Title: Proteins co-immunoprecipitated with HA-tagged Mmm1a from Trichomonas vaginalis

Trichomonas vaginalis is an anaerobic parasitic protist whose hydrogenosomes are reduced mitochondria that produce ATP by substrate-level phosphorylation. Mmm1 is the ER membrane-anchored subunit of the ER-mitochondria encounter structure (ERMES), which bridges the endoplasmic reticulum and the mitochondrial outer membrane; this organism has several Mmm1 paralogs, including Mmm1a. Cells expressing HA-tagged Mmm1a were treated with the crosslinker DSP, and anti-HA immunoprecipitates were compared with those from untransfected wild-type cells.

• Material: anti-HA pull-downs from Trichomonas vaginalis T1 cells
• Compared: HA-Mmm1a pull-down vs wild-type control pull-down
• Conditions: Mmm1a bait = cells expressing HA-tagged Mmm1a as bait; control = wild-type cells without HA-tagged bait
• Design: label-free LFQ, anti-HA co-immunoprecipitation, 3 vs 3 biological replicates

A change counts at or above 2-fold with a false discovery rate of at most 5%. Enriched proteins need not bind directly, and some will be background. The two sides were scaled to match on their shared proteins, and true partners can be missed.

Of 640 proteins tested, 48 were enriched.

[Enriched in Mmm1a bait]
TVAG_198350 (Mitochondrial import inner membrane translocase subunit Tim17 family protein): 320x, 3/3 agree, q=3e-10; TVAG_064490 (rubrerythrin, putative): 6.9x, 3/3 agree, q=5e-05; TVAG_479680 (2-nitropropane dioxygenase precursor, putative): 6.7x, 3/3 agree, q=5e-05; TVAG_182620 (nitrate, fromate, iron dehydrogenase, putative): 5.9x, 3/3 agree, q=4e-05; TVAG_310050 (nitrate, fromate, iron dehydrogenase, putative): 5.4x, 3/3 agree, q=0.0002; TVAG_242960 (pyruvate-flavodoxin oxidoreductase, putative): 5.1x, 3/3 agree, q=4e-06; TVAG_230580 (pyruvate-flavodoxin oxidoreductase, putative): 5x, 3/3 agree, q=2e-05; TVAG_198110 (pyruvate-flavodoxin oxidoreductase, putative): 4.6x, 3/3 agree, q=4e-06; TVAG_063260 (DML1/Misato tubulin domain-containing protein): 4.2x, 3/3 agree, q=0.0003; TVAG_277050 (Citrate lyase beta chain, putative): 4.2x, 3/3 agree, q=3e-05; TVAG_155010 (heat shock protein, putative): 4.2x, 3/3 agree, q=0.0001; TVAG_348300 (Phosphoribulokinase / Uridine kinase family protein): 3.4x, 3/3 agree, q=0.001; TVAG_309120 (ubiquitin-protein ligase, putative): 3.3x, 3/3 agree, q=0.003; TVAG_373720 (pyruvate kinase, putative): 3.3x, 3/3 agree, q=0.0001; TVAG_432650 (nitrogen fixation protein nifu, putative): 3.2x, 3/3 agree, q=0.0005; TVAG_257780 (biotin synthase, putative): 3.1x, 3/3 agree, q=5e-05; TVAG_215080 (Uncharacterized protein): 3x, 3/3 agree, q=0.0004; TVAG_172200 (TATA-binding protein interacting (TIP20) domain-containing protein): 2.9x, 3/3 agree, q=0.0003; TVAG_160930 (Periplasmic): 2.8x, 3/3 agree, q=0.0001; TVAG_239660 (cysteine desulfurylase, putative): 2.6x, 3/3 agree, q=0.0004; TVAG_470110 (Uncharacterized protein): 2.6x, 3/3 agree, q=0.02; TVAG_044510 (heat shock protein 70 (HSP70)-4, putative): 2.5x, 3/3 agree, q=0.03; TVAG_205390 (GTPase mss1/trme, putative): 2.5x, 3/3 agree, q=0.0005; TVAG_277380 (nucleotide-binding protein, putative): 2.5x, 3/3 agree, q=0.0009; TVAG_096520 (pyruvate-flavodoxin oxidoreductase, putative): 2.4x, 3/3 agree, q=0.001; TVAG_344700 (60S acidic ribosomal protein P0, putative): 2.3x, 3/3 agree, q=0.001; TVAG_300850 (I/LWEQ domain-containing protein): 2.3x, 3/3 agree, q=0.009.
TVAG_242760 (Uncharacterized protein): 2.3x, 3/3 agree, q=0.004; TVAG_163000 (heat shock protein, putative): 2.3x, 3/3 agree, q=0.0004; TVAG_271190 (PIKK family atypical protein kinase): 2.2x, 3/3 agree, q=0.0002; TVAG_454330 (Uncharacterized protein): 2.2x, 3/3 agree, q=0.001; TVAG_169170 (Uncharacterized protein): 2.2x, 3/3 agree, q=0.004; TVAG_361540 (iron-sulfur assembly protein, putative): 2.1x, 3/3 agree, q=0.0005; TVAG_136530 (AP-2 complex subunit beta-1, putative): 2.1x, 3/3 agree, q=0.007; TVAG_176970 (Mitochondrial fission 1 protein): 2.1x, 3/3 agree, q=0.002; TVAG_113870 (Acetyl-CoA hydrolase, putative): 2.1x, 3/3 agree, q=0.003; TVAG_527170 (Uncharacterized protein): 2.1x, 3/3 agree, q=0.001; TVAG_055320 (iron sulfur assembly protein, putative): 2.1x, 3/3 agree, q=0.0006; TVAG_032090 (Co-chaperone protein HscB, mitochondrial precursor, putative): 2.1x, 3/3 agree, q=0.001; TVAG_373690 (HesB-like domain containing protein): 2.1x, 3/3 agree, q=0.004; TVAG_296220 (NADH dehydrogenase 24 kDa subunit, putative): 2.1x, 3/3 agree, q=0.002; TVAG_491610 (serine-threonine protein kinase, putative): 2.1x, 3/3 agree, q=0.02; TVAG_005890 (NimA-like protein): 2x, 3/3 agree, q=0.002; TVAG_306120 (Rabx32 protein, putative): 2x, 3/3 agree, q=0.007; TVAG_303600 (chaperonin containing t-complex protein 1, zeta subunit, tcpz, putative): 2x, 3/3 agree, q=0.0004.

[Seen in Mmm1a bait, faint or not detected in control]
TVAG_402500 (60S acidic ribosomal protein P2, putative): 3/3 replicates; TVAG_035330 (26S protease regulatory subunit, putative): 3/3 replicates; TVAG_423170 (heat shock protein 70 (HSP70)-interacting protein, putative): 3/3 replicates.

Besides a strongly enriched protein annotated as an inner-membrane translocase subunit, the list is rich in hydrogenosomal matrix enzymes of anaerobic energy metabolism, including several pyruvate-flavodoxin oxidoreductases, iron hydrogenase-like proteins and rubrerythrin, along with iron-sulfur cluster assembly factors such as NifU, cysteine desulfurase and HscB. Because cells were crosslinked before lysis, these matrix proteins may have been captured with hydrogenosome fragments attached at ER contact sites rather than through direct contact with the bait.